Proteins of human serum in the Triton X-114 detergent phase captured by nanodiamonds at pH 3

This is the final, acidic step of sequential nanodiamond capture from the detergent-rich phase of Triton X-114-separated human serum. Proteins not taken up at pH 11 or pH 7 were adsorbed at pH 3. They were then digested on the particles and analysed by label-free LC-MS/MS.

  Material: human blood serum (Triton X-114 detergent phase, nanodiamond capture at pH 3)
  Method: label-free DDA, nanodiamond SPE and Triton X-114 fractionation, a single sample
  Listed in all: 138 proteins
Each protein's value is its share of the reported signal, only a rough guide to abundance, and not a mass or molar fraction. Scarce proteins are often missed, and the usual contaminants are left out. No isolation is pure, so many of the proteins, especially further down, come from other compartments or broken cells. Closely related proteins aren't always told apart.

Rank	Gene	Protein	Share (%)
1	ALB	Albumin	20
2	C3	Complement C3	16
3	IGHG1	Immunoglobulin gamma-1 heavy chain	11
4	C4A	Complement C4-A	7.9
5	IGHM	Immunoglobulin heavy constant mu	6
6	P0DOX7	Immunoglobulin kappa light chain	4.1
7	TF	Serotransferrin	3.3
8	IGLC3	Immunoglobulin lambda constant 3	2.4
9	CFH	Complement factor H	2.2
10	PLG	Plasminogen	1.7
11	IGHA1	Immunoglobulin heavy constant alpha 1	1.6
12	FN1	Fibronectin	1.5
13	IGHG2	Immunoglobulin heavy constant gamma 2	1.5
14	C1S	Complement C1s subcomponent	1.3
15	IGHG3	Immunoglobulin heavy constant gamma 3	1.2
16	SAA4	Serum amyloid A-4 protein	1.1
17	C5	Complement C5	0.88
18	CP	Ceruloplasmin	0.81
19	APOM	Apolipoprotein M	0.77
20	C1R	Complement C1r subcomponent	0.77
21	ITIH2	Inter-alpha-trypsin inhibitor heavy chain H2	0.74
22	APOB	Apolipoprotein B-100	0.71
23	APCS	Serum amyloid P-component	0.71
24	SERPING1	Plasma protease C1 inhibitor	0.56
25	SERPINA1	Alpha-1-antitrypsin	0.52
26	APOA1	Apolipoprotein A-I	0.5
27	IGKV2-30	Immunoglobulin kappa variable 2-30	0.44
28	F2	Prothrombin	0.44
29	JCHAIN	Immunoglobulin J chain	0.4
30	IGKC	Immunoglobulin kappa constant	0.4
31	CD5L	CD5 antigen-like	0.4
32	TTR	Transthyretin	0.37
33	HP	Haptoglobin	0.34
34	IGKV3-20	Immunoglobulin kappa variable 3-20	0.33
35	ITIH1	Inter-alpha-trypsin inhibitor heavy chain H1	0.32
36	A2M	Alpha-2-macroglobulin	0.32
37	C9	Complement component C9	0.29
38	PON1	Serum paraoxonase/arylesterase 1	0.28
39	C4B	Complement C4-B	0.28
40	PROS1	Vitamin K-dependent protein S	0.25
41	APOL1	Apolipoprotein L1	0.25
42	CLU	Clusterin	0.25
43	P0DOX2	Immunoglobulin alpha-2 heavy chain	0.23
44	APOC3	Apolipoprotein C-III	0.2
45	HPR	Haptoglobin-related protein	0.18
46	SERPINA3	Alpha-1-antichymotrypsin	0.18
47	IGKV3-15/IGKV3D-7	Immunoglobulin kappa variable 3-15	0.17
48	APOA2	Apolipoprotein A-II	0.16
49	FCN3	Ficolin-3	0.15
50	IGKV3-11/IGKV3D-11	Immunoglobulin kappa variable 3-11	0.15
51	APOC1	Apolipoprotein C-I	0.15
52	GC	Vitamin D-binding protein	0.13
53	C6	Complement component C6	0.12
54	LGALS3BP	Galectin-3-binding protein	0.12
55	ITIH3	Inter-alpha-trypsin inhibitor heavy chain H3	0.12
56	IGHG4	Immunoglobulin heavy constant gamma 4	0.11
57	AMBP	Protein AMBP	0.11
58	IGHV3-23	Immunoglobulin heavy variable 3-23	0.1
59	HPX	Hemopexin	0.1
60	IGLV1-47/IGLV1-44	Immunoglobulin lambda variable 1-47	0.1
61	C1QA	Complement C1q subcomponent subunit A	0.096
62	IGHV3-74	Immunoglobulin heavy variable 3-74	0.096
63	C1QC	Complement C1q subcomponent subunit C	0.09
64	IGLL5/IGLC1	Immunoglobulin lambda-1 light chain	0.079
65	IGHV4-38-2/IGHV4-30-4/IGHV4-61/…	Immunoglobulin heavy variable 4-38-2	0.077
66	IGKV4-1	Immunoglobulin kappa variable 4-1	0.072
67	HRG	Histidine-rich glycoprotein	0.07
68	LPA	Apolipoprotein(a)	0.067
69	IGHV3-15	Immunoglobulin heavy variable 3-15	0.065
70	C1QB	Complement C1q subcomponent subunit B	0.065
71	SERPINF1	Pigment epithelium-derived factor	0.059
72	IGHV3-7/IGHV3-21/IGHV3-48/…	Immunoglobulin heavy variable 3-7	0.055
73	SERPINC1	Antithrombin-III	0.054
74	IGHV1-3	Immunoglobulin heavy variable 1-3	0.054
75	IGLV3-21/IGLV3-9	Immunoglobulin lambda variable 3-21	0.054
76	IGHV6-1	Immunoglobulin heavy variable 6-1	0.05
77	SAA1	Serum amyloid A-1 protein	0.047
78	APOC2	Apolipoprotein C-II	0.045
79	THBS1	Thrombospondin-1	0.044
80	IGHV3-49	Immunoglobulin heavy variable 3-49	0.041
81	S100A9	Protein S100-A9	0.041
82	IGHV1-18	Immunoglobulin heavy variable 1-18	0.041
83	IGKV2D-29/IGKV2-29/IGKV2D-26	Immunoglobulin kappa variable 2D-29	0.039
84	LCAT	Phosphatidylcholine-sterol acyltransferase	0.033
85	APOH	Beta-2-glycoprotein 1	0.032
86	AZGP1	Zinc-alpha-2-glycoprotein	0.032
87	IGKV2-24	Immunoglobulin kappa variable 2-24	0.03
88	C8G	Complement component C8 gamma chain	0.03
89	IGLV7-43/IGLV7-46	Immunoglobulin lambda variable 7-43	0.028
90	C8A	Complement component C8 alpha chain	0.025
91	IGHV5-51	Immunoglobulin heavy variable 5-51	0.024
92	IGFALS	Insulin-like growth factor-binding protein complex acid labile subunit	0.024
93	RBP4	Retinol-binding protein 4	0.022
94	IGHV3-72	Immunoglobulin heavy variable 3-72	0.022
95	APOF	Apolipoprotein F	0.021
96	IGHV3-64D	Immunoglobulin heavy variable 3-64D	0.02
97	PGLYRP2	N-acetylmuramoyl-L-alanine amidase	0.02
98	IGLV3-19	Immunoglobulin lambda variable 3-19	0.02
99	IGHV3-43D/IGHV3-43	Immunoglobulin heavy variable 3-43D	0.018
100	MASP1	Mannan-binding lectin serine protease 1	0.018
101	P0DOX6	Immunoglobulin mu heavy chain	0.017
102	AGT	Angiotensinogen	0.016
103	IGKV1-8/IGKV1-9/IGKV1-27	Immunoglobulin kappa variable 1-8	0.016
104	IGLV1-51	Immunoglobulin lambda variable 1-51	0.016
105	IGLV8-61	Immunoglobulin lambda variable 8-61	0.015
106	MBL2	Mannose-binding protein C	0.015
107	F5	Coagulation factor V	0.013
108	IGKV1-17	Immunoglobulin kappa variable 1-17	0.013
109	IGLV3-10	Immunoglobulin lambda variable 3-10	0.011
110	S100A8	Protein S100-A8	0.011
111	FBLN1	Fibulin-1	0.01
112	APOC4	Apolipoprotein C-IV	0.01
113	GPLD1	Phosphatidylinositol-glycan-specific phospholipase D	0.0096
114	IGHV1-2	Immunoglobulin heavy variable 1-2	0.0094
115	IGLV1-40	Immunoglobulin lambda variable 1-40	0.0093
116	LBP	Lipopolysaccharide-binding protein	0.0078
117	VWF	von Willebrand factor	0.0078
118	JUP	Junction plakoglobin	0.0075
119	IGLV3-27	Immunoglobulin lambda variable 3-27	0.0071
120	SERPINF2	Alpha-2-antiplasmin	0.007
121	IGHV3-13	Immunoglobulin heavy variable 3-13	0.0069
122	P0DOX3	Immunoglobulin delta heavy chain	0.006
123	IGLC7	Immunoglobulin lambda constant 7	0.0058
124	PLA2G7	Platelet-activating factor acetylhydrolase	0.0052
125	PSME4	Proteasome activator complex subunit 4	0.0045
126	CFI	Complement factor I	0.0044
127	IGLV4-69	Immunoglobulin lambda variable 4-69	0.0043
128	F11	Coagulation factor XI	0.0043
129	ACTG1/ACTB	Actin, cytoplasmic 2	0.0037
130	IGKV1-16	Immunoglobulin kappa variable 1-16	0.0033
131	HSPB1	Heat shock protein beta-1	0.0029
132	F9	Coagulation factor IX	0.0026
133	AFM	Afamin	0.0024
134	APMAP	Adipocyte plasma membrane-associated protein	0.002
135	B2M	Beta-2-microglobulin	0.0016
136	FABP5	Fatty acid-binding protein 5	0.0015
137	HGFAC	Hepatocyte growth factor activator serine protease	0.0013
138	CAMP	Cathelicidin antimicrobial peptide	0.00093

Albumin, complement C3, immunoglobulin G1, C4-A and IgM heavy chain lead the fraction. Many immunoglobulin variable regions and the J chain are detected, as are early complement components C1r and C1s and apolipoproteins M, L1 and C-III. Values are each protein's share of the fraction's total signal, not absolute amounts.